== Protein GrpE (grpE), Rhizobium favelukesii ==

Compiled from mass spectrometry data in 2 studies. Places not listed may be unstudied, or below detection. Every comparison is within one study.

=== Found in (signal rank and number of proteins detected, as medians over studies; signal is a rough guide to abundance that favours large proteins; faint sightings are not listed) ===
• cultured cells  rank 120 of 3300 (1 study)

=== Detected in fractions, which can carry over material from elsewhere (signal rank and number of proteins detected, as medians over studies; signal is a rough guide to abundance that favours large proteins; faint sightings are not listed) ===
• cultured cells, cytosol  rank 210 of 1800 (1 study)
• cultured cells, culture medium  rank 220 of 1000 (1 study)